# Proteins of cultured Paracoccidioides brasiliensis Pb18 yeast cells [1-203 of 1223]

Paracoccidioides brasiliensis is a thermally dimorphic fungus that grows as a yeast at body temperature and causes paracoccidioidomycosis, a granulomatous lung mycosis endemic in Latin America. These are whole-cell protein extracts from the cultured Pb18 yeast suspension used to infect mice. They serve as the reference state for yeasts later recovered from lung granulomas.

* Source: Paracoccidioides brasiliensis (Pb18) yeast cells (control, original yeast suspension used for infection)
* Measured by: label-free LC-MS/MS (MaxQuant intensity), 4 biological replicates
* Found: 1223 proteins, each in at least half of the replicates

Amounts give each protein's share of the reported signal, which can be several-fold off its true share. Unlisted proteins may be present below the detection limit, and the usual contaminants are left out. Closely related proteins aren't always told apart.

* PADG_08369, Hsp60-like protein [3.5%]
* PADG_04059, 2-phosphoglycerate dehydratase [2.9%]
* PADG_08118, Hsp72-like protein [2.4%]
* PADG_03095, Thioredoxin domain-containing protein [2.2%]
* PADG_00692, Elongation factor 1-alpha [2.1%]
* PADG_08349, ATP synthase subunit beta [2%]
* PADG_07715, Hsp90-like protein [1.7%]
* PADG_04288, Uncharacterized protein [1.6%]
* PADG_01896, Phosphoglycerate kinase [1.4%]
* PADG_08054, Malate dehydrogenase [1.3%]
* PADG_07524, Nucleoside diphosphate kinase [1.2%]
* PADG_02967, PH domain-containing protein [1.2%]
* PADG_07210, Malate dehydrogenase [1.2%]
* PADG_04710, Citrate synthase [1.1%]
* PADG_02592, Cytochrome b5 heme-binding domain-containing protein [1.1%]
* PADG_06488, PPIase cyclophilin-type domain-containing protein [1%]
* PADG_11845, Aconitate hydratase, mitochondrial [0.99%]
* PADG_04439, ATPase inhibitor, mitochondrial [0.93%]
* PADG_04718, 2-methylcitrate dehydratase [0.91%]
* PADG_03562, Endoplasmic reticulum chaperone BiP [0.86%]
* PADG_02785, Hsp88-like protein [0.85%]
* PADG_08605, 40S ribosomal protein S28 [0.81%]
* PADG_08263, Mitochondrial outer membrane protein porin [0.77%]
* PADG_02561, ATP synthase subunit alpha [0.75%]
* PADG_08402, Uncharacterized protein [0.74%]
* PADG_07946, Thioredoxin domain-containing protein [0.74%]
* PADG_08368, Actin-depolymerizing factor 1 [0.74%]
* PADG_02411, Glyceraldehyde-3-phosphate dehydrogenase [0.71%]
* PADG_05504, Thioredoxin [0.69%]
* PADG_08125, Elongation factor 2 [0.66%]
* PADG_08394, Cytochrome b-c1 complex subunit 2, mitochondrial [0.65%]
* PADG_02652, RRM domain-containing protein [0.64%]
* PADG_04440, 14_3_3 domain-containing protein [0.63%]
* PADG_01949, Elongation factor Tu [0.6%]
* PADG_02598, Probable beta-glucosidase btgE [0.59%]
* PADG_00446, NMO domain-containing protein [0.58%]
* PADG_01363, ACB domain-containing protein [0.57%]
* PADG_07615, Cellulase domain-containing protein [0.56%]
* PADG_08391, Plasma membrane ATPase [0.56%]
* PADG_01687, acetyl-CoA C-acyltransferase [0.56%]
* PADG_04730, Alpha-NAC [0.55%]
* PADG_00668, Fructose-bisphosphate aldolase [0.54%]
* PADG_06494, Dihydrolipoyl dehydrogenase [0.53%]
* PADG_06906, Triosephosphate isomerase [0.51%]
* PADG_05081, Aldehyde dehydrogenase [0.5%]
* PADG_05798, SsDNA binding protein [0.49%]
* PADG_06265, Elongation factor 1-gamma [0.48%]
* PADG_01440, Mitochondrial thiamine pyrophosphate carrier 1 [0.48%]
* PADG_06766, mitochondrial processing peptidase [0.47%]
* PADG_07420, Transaldolase [0.47%]
* PADG_08328, 5-methyltetrahydropteroyltriglutamate--homocysteine S-methyltransferase [0.46%]
* PADG_04912, Redoxin domain-containing protein [0.44%]
* TAH18, NADPH-dependent diflavin oxidoreductase 1 [0.43%]
* PADG_12076, Actin [0.42%]
* PADG_00422, RRM domain-containing protein [0.38%]
* PADG_01605, Polyubiquitin [0.38%]
* PADG_08651, Peroxisomal hydratase-dehydrogenase-epimerase [0.37%]
* PADG_02896, EF1_GNE domain-containing protein [0.37%]
* PADG_02764, Thioredoxin-like fold domain-containing protein [0.36%]
* PADG_12077, Actin [0.36%]
* PADG_01886, Adenosylhomocysteinase [0.36%]
* PADG_07888, Eukaryotic translation initiation factor 5A [0.34%]
* PADG_04099, 5-aminoimidazole-4-carboxamide ribonucleotide formyltransferase [0.31%]
* PADG_12401, Cytochrome c1, heme protein, mitochondrial [0.3%]
* PADG_04810, GTP-binding nuclear protein [0.3%]
* PADG_06429, Ketol-acid reductoisomerase, mitochondrial [0.29%]
* PADG_01209, Probable enoyl-CoA hydratase, mitochondrial [0.29%]
* PADG_03163, Peroxidase [0.29%]
* PADG_03580, Beta-lactamase domain-containing protein [0.29%]
* PADG_01243, Rab GDP dissociation inhibitor [0.27%]
* PADG_06568, Translationally-controlled tumor protein homolog [0.27%]
* PADG_11413, Ribosomal_L6 domain-containing protein [0.27%]
* PADG_00405, GMC_OxRdtase_N domain-containing protein [0.27%]
* PADG_00434, AMP-binding domain-containing protein [0.26%]
* PADG_00128, Tubulin alpha chain [0.26%]
* PADG_01372, Mannitol-1-phosphate 5-dehydrogenase [0.26%]
* PADG_07782, Deoxyuridine 5-triphosphate nucleotidohydrolase [0.25%]
* PADG_07953, Peptidyl-prolyl cis-trans isomerase [0.25%]
* PADG_04604, Transketolase [0.24%]
* PADG_01404, Aspartate aminotransferase [0.24%]
* PADG_04379, STI1 domain-containing protein [0.24%]
* PADG_03841, Protein disulfide-isomerase [0.23%]
* PADG_05340, RRM domain-containing protein [0.23%]
* PADG_05111, Serine hydroxymethyltransferase [0.23%]
* PADG_07749, NAD(P)H:quinone oxidoreductase, type IV [0.22%]
* PADG_06740, Aldedh domain-containing protein [0.22%]
* PADG_07819, GH16 domain-containing protein [0.22%]
* PADG_05277, Serine hydroxymethyltransferase [0.21%]
* PADG_01286, Iso_dh domain-containing protein [0.21%]
* PADG_06811, Amidase [0.21%]
* PADG_06382, acetyl-CoA C-acetyltransferase [0.21%]
* PADG_02338, DUF6699 domain-containing protein [0.21%]
* PADG_06289, TIGR00730 family protein [0.2%]
* PADG_12324, 40S ribosomal protein S19 [0.2%]
* PADG_02260, Succinate--CoA ligase [0.2%]
* PADG_03984, D-fructose-6-phosphate amidotransferase [0.2%]
* PADG_05402, Uncharacterized protein [0.2%]
* PADG_04175, Inorganic diphosphatase [0.19%]
* PADG_02900, Tubulin beta chain [0.19%]
* PADG_04420, Peptide-methionine (S)-S-oxide reductase [0.19%]
* PADG_07370, methylcrotonoyl-CoA carboxylase [0.19%]
* PADG_07422, Uncharacterized protein [0.19%]
* PADG_00529, Glutaredoxin [0.19%]
* PADG_04603, Spermidine synthase [0.19%]
* PADG_05922, M20_dimer domain-containing protein [0.19%]
* PADG_02637, E2 ubiquitin-conjugating enzyme [0.19%]
* PADG_04092, Peptidyl-prolyl cis-trans isomerase [0.18%]
* PADG_00921, Uncharacterized protein [0.18%]
* PADG_02181, HAD superfamily hydrolase [0.18%]
* ADI1, 1,2-dihydroxy-3-keto-5-methylthiopentene dioxygenase [0.18%]
* PADG_01706, Fructose-bisphosphatase [0.18%]
* PADG_06202, NodB homology domain-containing protein [0.17%]
* PADG_01407, 40S ribosomal protein [0.17%]
* PADG_00541, Translation machinery-associated protein 7 [0.17%]
* PADG_04869, HIT domain-containing protein [0.17%]
* PADG_03118, Glucose-6-phosphate 1-epimerase [0.17%]
* PADG_05837, E3 ubiquitin ligase complex SCF subunit [0.17%]
* PADG_05517, Rho GDP-dissociation inhibitor [0.16%]
* PADG_04213, Tyrosinase copper-binding domain-containing protein [0.16%]
* PADG_01079, RRM domain-containing protein [0.16%]
* PADG_02828, Ribosomal protein [0.16%]
* PADG_02017, Calmodulin [0.16%]
* PADG_02446, 60S acidic ribosomal protein P2 [0.16%]
* PADG_03825, NAD-specific glutamate dehydrogenase [0.15%]
* PADG_05822, Pyridoxal 5-phosphate synthase (glutamine hydrolyzing) [0.15%]
* PADG_06692, Mitochondrial thiamine pyrophosphate carrier 1 [0.15%]
* PADG_08387, Citrate synthase [0.15%]
* PADG_07064, Mitochondrial import inner membrane translocase TIM40 [0.15%]
* PADG_07081, Probable electron transfer flavoprotein subunit alpha [0.15%]
* PADG_00183, Profilin [0.15%]
* PADG_00824, HABP4_PAI-RBP1 domain-containing protein [0.15%]
* PADG_04570, Branched-chain-amino-acid aminotransferase [0.14%]
* PADG_08503, Phosphoenolpyruvate carboxykinase (ATP) [0.14%]
* PADG_11132, Phosphoglucomutase [0.14%]
* PADG_04249, Isocitrate dehydrogenase [0.14%]
* PADG_01677, Acetyl-coenzyme A synthetase [0.14%]
* PADG_00366, NAD(P)-bd_dom domain-containing protein [0.14%]
* PADG_03651, 6-phosphogluconate dehydrogenase, decarboxylating [0.14%]
* PADG_01755, Superoxide dismutase [0.14%]
* PADG_01752, Transmembrane protein 69 [0.14%]
* PADG_07950, Phosphotransferase [0.14%]
* PADG_04702, Malate synthase [0.13%]
* PADG_05341, Fimbrin [0.13%]
* PADG_00734, Urea carboxylase [0.13%]
* ADK1, Adenylate kinase [0.13%]
* PADG_00210, Glycine cleavage system P protein [0.13%]
* PADG_01564, Methylmalonate-semialdehyde dehydrogenase (CoA acylating) [0.13%]
* PADG_04312, UDP-N-acetylglucosamine diphosphorylase [0.13%]
* PADG_04939, Succinyl-CoA:3-ketoacid-coenzyme A transferase [0.13%]
* PADG_02343, MYG1 protein [0.13%]
* PADG_06196, Oxidored_FMN domain-containing protein [0.13%]
* PADG_07929, Ubiquitin carboxyl-terminal hydrolase [0.13%]
* PADG_12437, Actin cytoskeleton-regulatory complex protein END3 [0.13%]
* PADG_07803, 60S ribosomal protein L12 [0.13%]
* PADG_05085, Multifunctional fusion protein [0.13%]
* PADG_08214, Glycine zipper 2TM domain-containing protein [0.12%]
* PADG_04993, ATP citrate synthase [0.12%]
* CPYA, Carboxypeptidase Y homolog A [0.12%]
* PADG_07023, Carn_acyltransf domain-containing protein [0.12%]
* PADG_01278, Pyruvate kinase [0.12%]
* PADG_05783, (2E,6E)-farnesyl diphosphate synthase [0.12%]
* PADG_03149, Aminopeptidase [0.12%]
* PADG_03466, 3-hydroxyisobutyrate dehydrogenase [0.12%]
* PADG_04731, KOW domain-containing protein [0.12%]
* PADG_06502, 40S ribosomal protein S20 [0.12%]
* PADG_01530, Guanine nucleotide-binding protein subunit beta-like protein [0.11%]
* PADG_07042, ATP synthase subunit 5, mitochondrial [0.11%]
* PADG_03654, DNA damage-responsive protein 48 [0.11%]
* PADG_12447, AMPK1_CBM domain-containing protein [0.11%]
* PADG_02145, Alpha-1,4 glucan phosphorylase [0.11%]
* PADG_00442, Arf-GAP domain-containing protein [0.11%]
* PADG_01963, Glycine cleavage system H protein [0.11%]
* PADG_00052, Succinate dehydrogenase [ubiquinone] flavoprotein subunit, mitochondrial [0.11%]
* PADG_02063, Pyruvate dehydrogenase (Acetyl-transferring) E1 component, alpha subunit [0.11%]
* PADG_02914, Aminomethyltransferase [0.11%]
* PADG_02761, Hsp75-like protein [0.11%]
* PADG_02473, Pirin [0.11%]
* PADG_02030, Hsp90 chaperone protein kinase-targeting subunit [0.11%]
* PADG_00888, Citrulline--aspartate ligase [0.11%]
* PADG_11833, CN hydrolase domain-containing protein [0.11%]
* PADG_04588, 60S ribosomal protein L22 [0.11%]
* PADG_01427, 40S ribosomal protein S12 [0.11%]
* PADG_03872, NADH-cytochrome b5 reductase [0.1%]
* PADG_05160, Dipeptidyl peptidase 3 [0.1%]
* PADG_06546, Aminopeptidase [0.1%]
* PADG_11379, 60S ribosomal protein L5 [0.1%]
* PADG_08342, GTP-binding protein ypt1 [0.1%]
* PADG_11421, Histone H2A.Z [0.1%]
* PADG_11711, RNA helicase [0.1%]
* PADG_02903, Calcium-transporting ATPase [0.1%]
* PADG_05683, Cell division control protein 48 [0.1%]
* PADG_00765, Hsp98-like protein [0.099%]
* PADG_06378, Mitochondrial thiamine pyrophosphate carrier 1 [0.098%]
* PADG_04293, Adenine phosphoribosyltransferase [0.098%]
* PADG_08367, Cytochrome c oxidase polypeptide V [0.098%]
* PADG_03516, NADH-ubiquinone oxidoreductase 30.4 kDa subunit, mitochondrial [0.098%]
* PADG_04795, Deubiquitination-protection protein dph1 [0.098%]
* cox2, Cytochrome c oxidase subunit 2 [0.097%]
* PADG_04994, ATP citrate synthase [0.096%]
* PADG_02805, Isocitrate dehydrogenase [0.096%]
* PADG_00878, Isoleucyl-tRNA synthetase [0.095%]
* PADG_03018, RRM domain-containing protein [0.095%]
* PADG_12204, Glyoxalase II [0.095%]

Chaperones (Hsp60, Hsp70 and Hsp90 homologues), glycolytic enzymes such as enolase, phosphoglycerate kinase and GAPDH, and mitochondrial TCA-cycle and ATP synthase subunits dominate the top of the list, as expected for actively growing yeast. The methylcitrate-cycle enzyme 2-methylcitrate dehydratase also ranks high.